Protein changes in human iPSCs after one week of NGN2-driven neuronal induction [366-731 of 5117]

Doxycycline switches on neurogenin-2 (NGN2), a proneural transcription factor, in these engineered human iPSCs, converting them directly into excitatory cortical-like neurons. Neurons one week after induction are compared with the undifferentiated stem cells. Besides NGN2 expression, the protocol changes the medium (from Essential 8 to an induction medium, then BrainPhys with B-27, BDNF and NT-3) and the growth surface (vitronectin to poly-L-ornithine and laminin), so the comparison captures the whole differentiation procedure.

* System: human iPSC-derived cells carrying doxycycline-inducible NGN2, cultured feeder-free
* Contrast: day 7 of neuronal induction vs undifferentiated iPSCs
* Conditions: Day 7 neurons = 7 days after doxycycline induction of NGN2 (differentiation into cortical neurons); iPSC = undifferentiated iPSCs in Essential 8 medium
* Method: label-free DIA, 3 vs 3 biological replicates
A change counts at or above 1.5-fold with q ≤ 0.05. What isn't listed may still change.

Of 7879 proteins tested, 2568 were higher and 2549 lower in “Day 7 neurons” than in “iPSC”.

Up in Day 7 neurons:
ADGRL3 (Adhesion G protein-coupled receptor L3) [Q9HAR2]: 16×; MAP1B (Microtubule-associated protein 1B) [P46821]: 15×; SERPINI1 (Neuroserpin) [Q99574]: 15×; ACAP3 (Arf-GAP with coiled-coil, ANK repeat and PH domain-containing protein 3) [Q96P50]: 15×; GNAO1 (Guanine nucleotide-binding protein G(o) subunit alpha) [P09471]: 15×; ACSL1 (Long-chain-fatty-acid--CoA ligase 1) [P33121]: 15×; DMXL2 (DmX-like protein 2) [Q8TDJ6]: 15×; TRIM3 (Tripartite motif-containing protein 3) [O75382]: 15×.
MAPRE3 (Microtubule-associated protein RP/EB family member 3) [Q9UPY8]: 14×; STK32C (Serine/threonine-protein kinase 32C) [Q86UX6]: 14×; SLC6A15 (Sodium-dependent neutral amino acid transporter B(0)AT2) [Q9H2J7]: 14×; SEPTIN5 (Septin-5) [Q99719]: 14×; NOVA1 (RNA-binding protein Nova-1) [P51513]: 14×; GDPD1 (Lysophospholipase D GDPD1) [Q8N9F7]: 14×; LSAMP (Limbic system-associated membrane protein) [Q13449]: 14×; ANK2 (Ankyrin-2) [Q01484]: 14×.
SNX30 (Sorting nexin-30) [Q5VWJ9]: 14×; EPM2AIP1 (EPM2A-interacting protein 1) [Q7L775]: 14×; GLIPR2 (Golgi-associated plant pathogenesis-related protein 1) [Q9H4G4]: 14×; RTN4 (Reticulon-4) [Q9NQC3]: 14×; VAMP1 (Vesicle-associated membrane protein 1) [P23763]: 14×; ELAVL2 (ELAV-like protein 2) [Q12926]: 13×; REEP2 (Receptor expression-enhancing protein 2) [Q9BRK0]: 13×; CD47 (Leukocyte surface antigen CD47) [Q08722]: 13×.
PLPPR3 (Phospholipid phosphatase-related protein type 3) [Q6T4P5]: 13×; TRIM46 (Tripartite motif-containing protein 46) [Q7Z4K8]: 13×; RHOB (Rho-related GTP-binding protein RhoB) [P62745]: 13×; NIPSNAP3A (Protein NipSnap homolog 3A) [Q9UFN0]: 13×; TAGLN3 (Transgelin-3) [Q9UI15]: 13×; PRSS12 (Neurotrypsin) [P56730]: 13×; ENO3 (Beta-enolase) [P13929]: 13×; CORO2B (Coronin-2B) [Q9UQ03]: 13×.
ENO2 (Gamma-enolase) [P09104]: 13×; TUBB4A (Tubulin beta-4A chain) [P04350]: 13×; MAPK8IP3 (C-Jun-amino-terminal kinase-interacting protein 3) [Q9UPT6]: 12×; ISLR2 (Immunoglobulin superfamily containing leucine-rich repeat protein 2) [Q6UXK2]: 12×; PDE1B (Dual specificity calcium/calmodulin-dependent 3',5'-cyclic nucleotide phosphodiesterase 1B) [Q01064]: 12×; STXBP1 (Syntaxin-binding protein 1) [P61764]: 12×; FLNC (Filamin-C) [Q14315]: 12×; SYT1 (Synaptotagmin-1) [P21579]: 12×.
BRSK2 (Serine/threonine-protein kinase BRSK2) [Q8IWQ3]: 12×; RUFY2 (RUN and FYVE domain-containing protein 2) [Q8WXA3]: 12×; GSTA4 (Glutathione S-transferase A4) [O15217]: 12×; KPNA5 (Importin subunit alpha-6) [O15131]: 12×; SEPTIN3 (Neuronal-specific septin-3) [Q9UH03]: 12×; CRIP2 (Cysteine-rich protein 2) [P52943]: 12×; PAM (Peptidyl-glycine alpha-amidating monooxygenase) [P19021]: 12×; CELSR3 (Cadherin EGF LAG seven-pass G-type receptor 3) [Q9NYQ7]: 12×.
UBXN8 (UBX domain-containing protein 8) [O00124]: 11×; MYO5A (Unconventional myosin-Va) [Q9Y4I1]: 11×; SYN1 (Synapsin-1) [P17600]: 11×; ABHD6 (Monoacylglycerol lipase ABHD6) [Q9BV23]: 11×; CADM4 (Cell adhesion molecule 4) [Q8NFZ8]: 11×; KCNAB2 (Voltage-gated potassium channel subunit beta-2) [Q13303]: 11×; FIGNL2 (Fidgetin-like protein 2) [A6NMB9]: 11×; CRAT (Carnitine O-acetyltransferase) [P43155]: 11×.
PPM1E (Protein phosphatase 1E) [Q8WY54]: 11×; CPEB4 (Cytoplasmic polyadenylation element-binding protein 4) [Q17RY0]: 11×; C19orf12 (Protein C19orf12) [Q9NSK7]: 11×; RET (Proto-oncogene tyrosine-protein kinase receptor Ret) [P07949]: 11×; MACROD1 (ADP-ribose glycohydrolase MACROD1) [Q9BQ69]: 11×; WIPI1 (WD repeat domain phosphoinositide-interacting protein 1) [Q5MNZ9]: 10×; RIPOR1 (Rho family-interacting cell polarization regulator 1) [Q6ZS17]: 10×; ARHGAP23 (Rho GTPase-activating protein 23) [Q9P227]: 10×.
TNFAIP2 (Tumor necrosis factor alpha-induced protein 2) [Q03169]: 10×; EPB41L3 (Band 4.1-like protein 3) [Q9Y2J2]: 10×; MARCKS (Myristoylated alanine-rich C-kinase substrate) [P29966]: 10×; STX12 (Syntaxin-12) [Q86Y82]: 10×; KLC1 (Kinesin light chain 1) [Q07866]: 10×; GATM (Glycine amidinotransferase, mitochondrial) [P50440]: 10×; PSD3 (PH and SEC7 domain-containing protein 3) [Q9NYI0]: 10×; CORO7 (Coronin-7) [P57737]: 10×.
CBX8 (Chromobox protein homolog 8) [Q9HC52]: 10×; CRACD (Capping protein-inhibiting regulator of actin dynamics) [Q6ZU35]: 10×; SCRN3 (Secernin-3) [Q0VDG4]: 10×; STMN3 (Stathmin-3) [Q9NZ72]: 10×; ANK1 (Ankyrin-1) [P16157]: 9.9×; HAGH (Hydroxyacylglutathione hydrolase, mitochondrial) [Q16775]: 9.9×; MAPRE2 (Microtubule-associated protein RP/EB family member 2) [Q15555]: 9.9×; PITPNM1 (Membrane-associated phosphatidylinositol transfer protein 1) [O00562]: 9.8×.
KATNAL1 (Katanin p60 ATPase-containing subunit A-like 1) [Q9BW62]: 9.8×; MAP1LC3B2/MAP1LC3B (Microtubule-associated protein 1 light chain 3 beta 2) [A6NCE7]: 9.7×; SYNGR3 (Synaptogyrin-3) [O43761]: 9.6×; RAB39B (Ras-related protein Rab-39B) [Q96DA2]: 9.5×; ACSF2 (Medium-chain acyl-CoA ligase ACSF2, mitochondrial) [Q96CM8]: 9.5×; LRCH2 (Leucine-rich repeat and calponin homology domain-containing protein 2) [Q5VUJ6]: 9.4×; CRELD1 (Protein disulfide isomerase CRELD1) [Q96HD1]: 9.4×; AK1 (Adenylate kinase isoenzyme 1) [P00568]: 9.3×.
DNAJB2 (DnaJ homolog subfamily B member 2) [P25686]: 9.2×; CBLB (E3 ubiquitin-protein ligase CBL-B) [Q13191]: 9.2×; TAPT1 (Transmembrane anterior posterior transformation protein 1 homolog) [Q6NXT6]: 9.1×; MPP2 (MAGUK p55 subfamily member 2) [Q14168]: 9.1×.

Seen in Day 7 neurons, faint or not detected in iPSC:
TECPR1 (Tectonin beta-propeller repeat-containing protein 1) [Q7Z6L1]: 3/3 replicates; SLC1A2 (Excitatory amino acid transporter 2) [P43004]: 3/3 replicates; LHFPL6 (LHFPL tetraspan subfamily member 6 protein) [Q9Y693]: 3/3 replicates; FSD1L (FSD1-like protein) [Q9BXM9]: 3/3 replicates; PLCL1 (Inactive phospholipase C-like protein 1) [Q15111]: 3/3 replicates; ROBO3 (Roundabout homolog 3) [Q96MS0]: 3/3 replicates; FBXL16 (F-box/LRR-repeat protein 16) [Q8N461]: 3/3 replicates; SYT7 (Synaptotagmin-7) [O43581]: 3/3 replicates; RAB2B (Ras-related protein Rab-2B) [Q8WUD1]: 3/3 replicates; NCALD (Neurocalcin-delta) [P61601]: 3/3 replicates; TANC2 (Protein TANC2) [Q9HCD6]: 3/3 replicates; CACNB3 (Voltage-dependent L-type calcium channel subunit beta-3) [P54284]: 3/3 replicates; STX1A (Syntaxin-1A) [Q16623]: 3/3 replicates.
CLCN4 (H(+)/Cl(-) exchange transporter 4) [P51793]: 3/3 replicates; PAK3 (Serine/threonine-protein kinase PAK 3) [O75914]: 3/3 replicates; TMEM132E (Transmembrane protein 132E) [Q6IEE7]: 3/3 replicates; SVOP (Synaptic vesicle 2-related protein) [Q8N4V2]: 3/3 replicates; ST18 (Suppression of tumorigenicity 18 protein) [O60284]: 3/3 replicates; FMN2 (Formin-2) [Q9NZ56]: 3/3 replicates; KCNA3 (Potassium voltage-gated channel subfamily A member 3) [P22001]: 3/3 replicates; SH2D3C (SH2 domain-containing protein 3C) [Q8N5H7]: 3/3 replicates; SYNM (Synemin) [O15061]: 3/3 replicates; PRMT2 (Protein arginine N-methyltransferase 2) [P55345]: 3/3 replicates; ST8SIA1 (Alpha-N-acetylneuraminide alpha-2,8-sialyltransferase) [Q92185]: 3/3 replicates; GABBR1 (Gamma-aminobutyric acid type B receptor subunit 1) [Q9UBS5]: 3/3 replicates; NACAD (NAC-alpha domain-containing protein 1) [O15069]: 3/3 replicates.
CPLX1 (Complexin-1) [O14810]: 3/3 replicates; SGIP1 (SH3-containing GRB2-like protein 3-interacting protein 1) [Q9BQI5]: 3/3 replicates; SLC22A15 (Solute carrier family 22 member 15) [Q8IZD6]: 3/3 replicates; PPP1R1C (Protein phosphatase 1 regulatory subunit 1C) [Q8WVI7]: 3/3 replicates; PRMT8 (Protein arginine N-methyltransferase 8) [Q9NR22]: 3/3 replicates; BACE1 (Beta-secretase 1) [P56817]: 3/3 replicates; LRRC4B (Leucine-rich repeat-containing protein 4B) [Q9NT99]: 3/3 replicates; BMERB1 (bMERB domain-containing protein 1) [Q96MC5]: 3/3 replicates; PAK5 (Serine/threonine-protein kinase PAK 5) [Q9P286]: 3/3 replicates; TLCD3B (Ceramide synthase) [Q71RH2]: 3/3 replicates; PDE1C (Dual specificity calcium/calmodulin-dependent 3',5'-cyclic nucleotide phosphodiesterase 1C) [Q14123]: 3/3 replicates; SCN3A (Sodium channel protein type 3 subunit alpha) [Q9NY46]: 3/3 replicates; SS18L1 (Calcium-responsive transactivator) [O75177]: 3/3 replicates.
ANKRD13D (Ankyrin repeat domain-containing protein 13D) [Q6ZTN6]: 3/3 replicates; LHX1/LHX5 (LIM/homeobox protein Lhx1) [P48742]: 3/3 replicates; SCUBE1 (Signal peptide, CUB and EGF-like domain-containing protein 1) [Q8IWY4]: 3/3 replicates; DCLK2 (Serine/threonine-protein kinase DCLK2) [Q8N568]: 3/3 replicates; STXBP5L (Syntaxin-binding protein 5-like) [Q9Y2K9]: 3/3 replicates; SMUG1 (Single-strand selective monofunctional uracil DNA glycosylase) [Q53HV7]: 3/3 replicates; RPH3A (Rabphilin-3A) [Q9Y2J0]: 3/3 replicates; FAM171B (Protein FAM171B) [Q6P995]: 3/3 replicates; MAB21L1/MAB21L2 (Putative nucleotidyltransferase MAB21L1) [Q13394]: 3/3 replicates; MAST1 (Microtubule-associated serine/threonine-protein kinase 1) [Q9Y2H9]: 3/3 replicates; MACROD2 (ADP-ribose glycohydrolase MACROD2) [A1Z1Q3]: 3/3 replicates; SYN3 (Synapsin-3) [O14994]: 3/3 replicates; ATP2B3 (Plasma membrane calcium-transporting ATPase 3) [Q16720]: 3/3 replicates.
SETD7 (Histone-lysine N-methyltransferase SETD7) [Q8WTS6]: 3/3 replicates; NTNG2 (Netrin-G2) [Q96CW9]: 3/3 replicates; THSD7B (Thrombospondin type-1 domain-containing protein 7B) [Q9C0I4]: 3/3 replicates; PCSK2 (Neuroendocrine convertase 2) [P16519]: 3/3 replicates; HRC (Sarcoplasmic reticulum histidine-rich calcium-binding protein) [P23327]: 3/3 replicates; PHACTR1 (Phosphatase and actin regulator 1) [Q9C0D0]: 3/3 replicates; TMCC2 (Transmembrane and coiled-coil domains protein 2) [O75069]: 3/3 replicates; NHLH1/NHLH2 (Helix-loop-helix protein 1) [Q02575]: 3/3 replicates; GREB1L (GREB1-like protein) [Q9C091]: 3/3 replicates; HPCA (Neuron-specific calcium-binding protein hippocalcin) [P84074]: 3/3 replicates; KCNA2 (Potassium voltage-gated channel subfamily A member 2) [P16389]: 3/3 replicates; PITX2 (Pituitary homeobox 2) [Q99697]: 3/3 replicates; PROX1 (Prospero homeobox protein 1) [Q92786]: 3/3 replicates.
PRKG2 (cGMP-dependent protein kinase 2) [Q13237]: 3/3 replicates; UNC45B (Protein unc-45 homolog B) [Q8IWX7]: 3/3 replicates; CA4 (Carbonic anhydrase 4) [P22748]: 3/3 replicates; CXCR4 (C-X-C chemokine receptor type 4) [P61073]: 3/3 replicates; SEMA3C (Semaphorin-3C) [Q99985]: 3/3 replicates; SHC2 (SHC-transforming protein 2) [P98077]: 3/3 replicates; ATRNL1 (Attractin-like protein 1) [Q5VV63]: 3/3 replicates; NTF3 (Neurotrophin-3) [P20783]: 3/3 replicates; CYB5D2 (Neuferricin) [Q8WUJ1]: 3/3 replicates; ZFTA (Zinc finger translocation-associated protein) [C9JLR9]: 3/3 replicates; PCSK1 (Neuroendocrine convertase 1) [P29120]: 3/3 replicates; NAP1L5 (Nucleosome assembly protein 1-like 5) [Q96NT1]: 3/3 replicates; UNC5C (Netrin receptor UNC5C) [O95185]: 3/3 replicates.
ONECUT2 (One cut domain family member 2) [O95948]: 3/3 replicates; EPB41L4A (Band 4.1-like protein 4A) [Q9HCS5]: 3/3 replicates; ATP4A (Potassium-transporting ATPase alpha chain 1) [P20648]: 3/3 replicates; DENND1B (DENN domain-containing protein 1B) [Q6P3S1]: 3/3 replicates; NTRK1 (High affinity nerve growth factor receptor) [P04629]: 3/3 replicates; PLPPR1 (Phospholipid phosphatase-related protein type 1) [Q8TBJ4]: 3/3 replicates; RAB26 (Ras-related protein Rab-26) [Q9ULW5]: 3/3 replicates; MAPK8IP2 (C-Jun-amino-terminal kinase-interacting protein 2) [Q13387]: 3/3 replicates; RGMB (Repulsive guidance molecule B) [Q6NW40]: 3/3 replicates; SAMD14 (Sterile alpha motif domain-containing protein 14) [Q8IZD0]: 3/3 replicates; KCNB1 (Potassium voltage-gated channel subfamily B member 1) [Q14721]: 3/3 replicates; SIRT2 (NAD-dependent protein deacetylase sirtuin-2) [Q8IXJ6]: 3/3 replicates; NRXN3 (Neurexin-3) [Q9Y4C0]: 3/3 replicates.

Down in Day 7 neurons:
FHOD1 (FH1/FH2 domain-containing protein 1) [Q9Y613]: 9.4×; ANTXR1 (Anthrax toxin receptor 1) [Q9H6X2]: 9.4×; SEMA6A (Semaphorin-6A) [Q9H2E6]: 9.3×; AP1M2 (AP-1 complex subunit mu-2) [Q9Y6Q5]: 9.2×; MCM7 (DNA replication licensing factor MCM7) [P33993]: 9.2×; DUT (Deoxyuridine 5'-triphosphate nucleotidohydrolase, mitochondrial) [P33316]: 9.1×; MAD2L2 (Mitotic spindle assembly checkpoint protein MAD2B) [Q9UI95]: 9.1×; USP28 (Ubiquitin carboxyl-terminal hydrolase 28) [Q96RU2]: 9×; EPHA2 (Ephrin type-A receptor 2) [P29317]: 9×; CBX2 (Chromobox protein homolog 2) [Q14781]: 9×; SLC39A14 (Metal cation symporter ZIP14) [Q15043]: 8.9×; FGF2 (Fibroblast growth factor 2) [P09038]: 8.8×.
SALL2 (Sal-like protein 2) [Q9Y467]: 8.8×; KPNA2 (Importin subunit alpha-1) [P52292]: 8.8×; PROM1 (Prominin-1) [O43490]: 8.8×; POLA1 (DNA polymerase alpha catalytic subunit) [P09884]: 8.8×; NOB1 (RNA-binding protein NOB1) [Q9ULX3]: 8.8×; SMPDL3B (Acid sphingomyelinase-like phosphodiesterase 3b) [Q92485]: 8.7×; UBE2S (Ubiquitin-conjugating enzyme E2 S) [Q16763]: 8.7×; KNOP1 (Lysine-rich nucleolar protein 1) [Q1ED39]: 8.7×; PLS1 (Plastin-1) [Q14651]: 8.7×; VAMP8 (Vesicle-associated membrane protein 8) [Q9BV40]: 8.6×; CEP131 (Centrosomal protein of 131 kDa) [Q9UPN4]: 8.4×; TONSL (Tonsoku-like protein) [Q96HA7]: 8.4×.
LTV1 (Protein LTV1 homolog) [Q96GA3]: 8.4×; GPX8 (Probable glutathione peroxidase 8) [Q8TED1]: 8.3×; NASP (Nuclear autoantigenic sperm protein) [P49321]: 8.3×; MMP14 (Matrix metalloproteinase-14) [P50281]: 8×; TRDMT1 (tRNA (cytosine(38)-C(5))-methyltransferase) [O14717]: 8×; ROR1 (Inactive tyrosine-protein kinase transmembrane receptor ROR1) [Q01973]: 8×; PXDN (Peroxidasin homolog) [Q92626]: 7.9×; C1GALT1C1 (C1GALT1-specific chaperone 1) [Q96EU7]: 7.9×; NCAPG (Condensin complex subunit 3) [Q9BPX3]: 7.9×; TTF2 (Transcription termination factor 2) [Q9UNY4]: 7.9×; PI4K2B (Phosphatidylinositol 4-kinase type 2-beta) [Q8TCG2]: 7.9×; POLA2 (DNA polymerase alpha subunit B) [Q14181]: 7.7×.
PBK (Lymphokine-activated killer T-cell-originated protein kinase) [Q96KB5]: 7.7×; NECAP2 (Adaptin ear-binding coat-associated protein 2) [Q9NVZ3]: 7.6×; UACA (Uveal autoantigen with coiled-coil domains and ankyrin repeats) [Q9BZF9]: 7.6×; COA4 (Cytochrome c oxidase assembly factor 4 homolog, mitochondrial) [Q9NYJ1]: 7.6×; SPC24 (Kinetochore protein Spc24) [Q8NBT2]: 7.5×; EPPK1 (Epiplakin) [P58107]: 7.5×; SMAD3 (Mothers against decapentaplegic homolog 3) [P84022]: 7.5×; CSRP2 (Cysteine and glycine-rich protein 2) [Q16527]: 7.4×; NADK (NAD kinase) [O95544]: 7.4×; QSER1 (Glutamine and serine-rich protein 1) [Q2KHR3]: 7.4×; POLE3 (DNA polymerase epsilon subunit 3) [Q9NRF9]: 7.4×; NCAPD2 (Condensin complex subunit 1) [Q15021]: 7.3×.
PALS1 (Protein PALS1) [Q8N3R9]: 7.2×; CD2AP (CD2-associated protein) [Q9Y5K6]: 7.2×; ERCC6L (DNA excision repair protein ERCC-6-like) [Q2NKX8]: 7.2×; JPH1 (Junctophilin-1) [Q9HDC5]: 7.1×; AIF1L (Allograft inflammatory factor 1-like) [Q9BQI0]: 7.1×; RRP36 (Ribosomal RNA processing protein 36 homolog) [Q96EU6]: 7×; TIMM8B (Mitochondrial import inner membrane translocase subunit Tim8 B) [Q9Y5J9]: 7×; DDX21 (Nucleolar RNA helicase 2) [Q9NR30]: 7×; NRK (Nik-related protein kinase) [Q7Z2Y5]: 6.9×; ZFAND6 (AN1-type zinc finger protein 6) [Q6FIF0]: 6.9×; CGNL1 (Cingulin-like protein 1) [Q0VF96]: 6.9×; MCMBP (Mini-chromosome maintenance complex-binding protein) [Q9BTE3]: 6.9×.
P3H3 (Prolyl 3-hydroxylase 3) [Q8IVL6]: 6.9×; CD9 (CD9 antigen) [P21926]: 6.8×; GALNT7 (N-acetylgalactosaminyltransferase 7) [Q86SF2]: 6.8×; MAN2A1 (Alpha-mannosidase 2) [Q16706]: 6.7×; CUSTOS (Protein CUSTOS) [Q96C57]: 6.7×; DNAAF5 (Dynein axonemal assembly factor 5) [Q86Y56]: 6.7×; P3H4 (Endoplasmic reticulum protein SC65) [Q92791]: 6.6×; FLT1 (Vascular endothelial growth factor receptor 1) [P17948]: 6.6×; C1GALT1 (Glycoprotein-N-acetylgalactosamine 3-beta-galactosyltransferase 1) [Q9NS00]: 6.4×; NDE1 (Nuclear distribution protein nudE homolog 1) [Q9NXR1]: 6.4×; CYP2S1 (Cytochrome P450 2S1) [Q96SQ9]: 6.3×; POLD1 (DNA polymerase delta catalytic subunit) [P28340]: 6.3×.
L1RE1 (LINE-1 retrotransposable element ORF1 protein) [Q9UN81]: 6.3×; MDN1 (Midasin) [Q9NU22]: 6.3×; GPRC5B (G-protein coupled receptor family C group 5 member B) [Q9NZH0]: 6.3×; BST2 (Bone marrow stromal antigen 2) [Q10589]: 6.2×; SHMT1 (Serine hydroxymethyltransferase, cytosolic) [P34896]: 6.2×; ZNF185 (Zinc finger protein 185) [O15231]: 6.2×; POLD3 (DNA polymerase delta subunit 3) [Q15054]: 6.1×; MAPKAPK3 (MAP kinase-activated protein kinase 3) [Q16644]: 6.1×; LUZP1 (Leucine zipper protein 1) [Q86V48]: 6.1×; RCC2 (Protein RCC2) [Q9P258]: 6.1×; ZIC5 (Zinc finger protein ZIC 5) [Q96T25]: 6.1×; WRN (Bifunctional 3'-5' exonuclease/ATP-dependent helicase WRN) [Q14191]: 6.1×.
COL6A2 (Collagen alpha-2(VI) chain) [P12110]: 6.1×; CDK2 (Cyclin-dependent kinase 2) [P24941]: 6.1×; HVCN1 (Voltage-gated hydrogen channel 1) [Q96D96]: 6×; STXBP2 (Syntaxin-binding protein 2) [Q15833]: 6×; NHSL3 (NHS-like protein 3) [Q9P206]: 6×; CHTF18 (Chromosome transmission fidelity protein 18 homolog) [Q8WVB6]: 6×; RAB34 (Ras-related protein Rab-34) [Q9BZG1]: 6×.

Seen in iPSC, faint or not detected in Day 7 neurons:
RAD51 (DNA repair protein RAD51 homolog 1) [Q06609]: 3/3 replicates; KIAA1217 (Sickle tail protein homolog) [Q5T5P2]: 3/3 replicates; PDE5A (cGMP-specific 3',5'-cyclic phosphodiesterase) [O76074]: 3/3 replicates; BLM (RecQ-like DNA helicase BLM) [P54132]: 3/3 replicates; KIF23 (Kinesin-like protein KIF23) [Q02241]: 3/3 replicates; SKP2 (S-phase kinase-associated protein 2) [Q13309]: 3/3 replicates; OIP5 (Protein Mis18-beta) [O43482]: 3/3 replicates; SPAG5 (Sperm-associated antigen 5) [Q96R06]: 3/3 replicates; CENPM (Centromere protein M) [Q9NSP4]: 3/3 replicates; FREM2 (FRAS1-related extracellular matrix protein 2) [Q5SZK8]: 3/3 replicates; PRKAR1B (cAMP-dependent protein kinase type I-beta regulatory subunit) [P31321]: 3/3 replicates; DSCC1 (Sister chromatid cohesion protein DCC1) [Q9BVC3]: 3/3 replicates; SIX6 (Homeobox protein SIX6) [O95475]: 3/3 replicates; ESRP2 (Epithelial splicing regulatory protein 2) [Q9H6T0]: 3/3 replicates; PRELID1 (PRELI domain-containing protein 1, mitochondrial) [Q9Y255]: 3/3 replicates; ZWINT (Outer kinetochore KNL1 complex subunit ZWINT) [O95229]: 3/3 replicates; TAPBP (Tapasin) [O15533]: 3/3 replicates; MYORG (Myogenesis-regulating glycosidase) [Q6NSJ0]: 3/3 replicates; SEMA4B (Semaphorin-4B) [Q9NPR2]: 3/3 replicates; PHLDB2 (Pleckstrin homology-like domain family B member 2) [Q86SQ0]: 3/3 replicates; BRCA1 (Breast cancer type 1 susceptibility protein) [P38398]: 3/3 replicates; USP36 (Ubiquitin carboxyl-terminal hydrolase 36) [Q9P275]: 3/3 replicates; NEXN (Nexilin) [Q0ZGT2]: 3/3 replicates; BCL2L12 (Bcl-2-like protein 12) [Q9HB09]: 3/3 replicates; TP53 (Cellular tumor antigen p53) [P04637]: 3/3 replicates; BUB1 (Mitotic checkpoint serine/threonine-protein kinase BUB1) [O43683]: 3/3 replicates; BIRC5 (Baculoviral IAP repeat-containing protein 5) [O15392]: 3/3 replicates; CHTF8 (Chromosome transmission fidelity protein 8 homolog) [P0CG13]: 3/3 replicates; OLFML3 (Olfactomedin-like protein 3) [Q9NRN5]: 3/3 replicates; NOTCH3 (Neurogenic locus notch homolog protein 3) [Q9UM47]: 3/3 replicates.
CKAP2 (Cytoskeleton-associated protein 2) [Q8WWK9]: 3/3 replicates; PSRC1 (Proline/serine-rich coiled-coil protein 1) [Q6PGN9]: 3/3 replicates; BUB1B (Mitotic checkpoint serine/threonine-protein kinase BUB1 beta) [O60566]: 3/3 replicates; MAP3K20 (Mitogen-activated protein kinase kinase kinase 20) [Q9NYL2]: 3/3 replicates; ID1 (DNA-binding protein inhibitor ID-1) [P41134]: 3/3 replicates; GTSE1 (G2 and S phase-expressed protein 1) [Q9NYZ3]: 3/3 replicates; CCDC14 (Coiled-coil domain-containing protein 14) [Q49A88]: 3/3 replicates; IQGAP3 (Ras GTPase-activating-like protein IQGAP3) [Q86VI3]: 3/3 replicates; TIPIN (TIMELESS-interacting protein) [Q9BVW5]: 3/3 replicates; CTNNAL1 (Alpha-catulin) [Q9UBT7]: 3/3 replicates; CDCA2 (Cell division cycle-associated protein 2) [Q69YH5]: 3/3 replicates; CDC7 (Cell division cycle 7-related protein kinase) [O00311]: 3/3 replicates; DNAJC15 (DnaJ homolog subfamily C member 15) [Q9Y5T4]: 3/3 replicates; CEP135 (Centrosomal protein of 135 kDa) [Q66GS9]: 3/3 replicates; CENPVL1/CENPVL3/CENPVL2 (Centromere protein V-like protein 1) [A0A0U1RR11]: 3/3 replicates; WWC2 (Protein WWC2) [Q6AWC2]: 3/3 replicates; ZBTB3 (Zinc finger and BTB domain-containing protein 3) [Q9H5J0]: 3/3 replicates; GDF3 (Growth/differentiation factor 3) [Q9NR23]: 3/3 replicates; PUS7L (Pseudouridylate synthase PUS7L) [Q9H0K6]: 3/3 replicates; ZNF217 (Zinc finger protein 217) [O75362]: 3/3 replicates; CENPS (Centromere protein S) [Q8N2Z9]: 3/3 replicates; PKP2 (Plakophilin-2) [Q99959]: 3/3 replicates; SPTY2D1 (Protein SPT2 homolog) [Q68D10]: 3/3 replicates; AXL (Tyrosine-protein kinase receptor UFO) [P30530]: 3/3 replicates; AFF1 (AF4/FMR2 family member 1) [P51825]: 3/3 replicates; AP1S3 (AP-1 complex subunit sigma-3) [Q96PC3]: 3/3 replicates; PPP1R13L (RelA-associated inhibitor) [Q8WUF5]: 3/3 replicates; WDR76 (WD repeat-containing protein 76) [Q9H967]: 3/3 replicates; MTFR1 (Mitochondrial fission regulator 1) [Q15390]: 3/3 replicates; ZNF106 (Zinc finger protein 106) [Q9H2Y7]: 3/3 replicates.
TYRO3 (Tyrosine-protein kinase receptor TYRO3) [Q06418]: 3/3 replicates; POLE (DNA polymerase epsilon catalytic subunit A) [Q07864]: 3/3 replicates; FERMT1 (Fermitin family homolog 1) [Q9BQL6]: 3/3 replicates; GPR143 (G-protein coupled receptor 143) [P51810]: 3/3 replicates; HMMR (Hyaluronan mediated motility receptor) [O75330]: 3/3 replicates; TCEAL8 (Transcription elongation factor A protein-like 8) [Q8IYN2]: 3/3 replicates; SERPING1 (Plasma protease C1 inhibitor) [P05155]: 3/3 replicates; SETD6 (N-lysine methyltransferase SETD6) [Q8TBK2]: 3/3 replicates; GRB7 (Growth factor receptor-bound protein 7) [Q14451]: 3/3 replicates; SASS6 (Spindle assembly abnormal protein 6 homolog) [Q6UVJ0]: 3/3 replicates; NUSAP1 (Nucleolar and spindle-associated protein 1) [Q9BXS6]: 3/3 replicates; NUFIP1 (FMR1-interacting protein NUFIP1) [Q9UHK0]: 3/3 replicates; RAB38 (Ras-related protein Rab-38) [P57729]: 3/3 replicates; PTPN14 (Tyrosine-protein phosphatase non-receptor type 14) [Q15678]: 3/3 replicates; RAVER2 (Ribonucleoprotein PTB-binding 2) [Q9HCJ3]: 3/3 replicates; DYNC2I2 (Cytoplasmic dynein 2 intermediate chain 2) [Q96EX3]: 3/3 replicates; TRIM22 (E3 ubiquitin-protein ligase TRIM22) [Q8IYM9]: 3/3 replicates; CDC25C (M-phase inducer phosphatase 3) [P30307]: 3/3 replicates; FAM83D (Protein FAM83D) [Q9H4H8]: 3/3 replicates; ATAD5 (ATPase family AAA domain-containing protein 5) [Q96QE3]: 3/3 replicates; ITGA2 (Integrin alpha-2) [P17301]: 3/3 replicates; SKA2 (Spindle and kinetochore-associated protein 2) [Q8WVK7]: 3/3 replicates; TRIM6 (Tripartite motif-containing protein 6) [Q9C030]: 3/3 replicates; ESPL1 (Separin) [Q14674]: 3/3 replicates; MCM8 (DNA helicase MCM8) [Q9UJA3]: 3/3 replicates; CNMD (Leukocyte cell-derived chemotaxin 1) [O75829]: 3/3 replicates; LRP4 (Low-density lipoprotein receptor-related protein 4) [O75096]: 3/3 replicates; TEAD4 (Transcriptional enhancer factor TEF-3) [Q15561]: 3/3 replicates; ITM2A (Integral membrane protein 2A) [O43736]: 3/3 replicates; PRR11 (Proline-rich protein 11) [Q96HE9]: 3/3 replicates.
TFAP4 (Transcription factor AP-4) [Q01664]: 3/3 replicates; CCDC8 (Coiled-coil domain-containing protein 8) [Q9H0W5]: 3/3 replicates.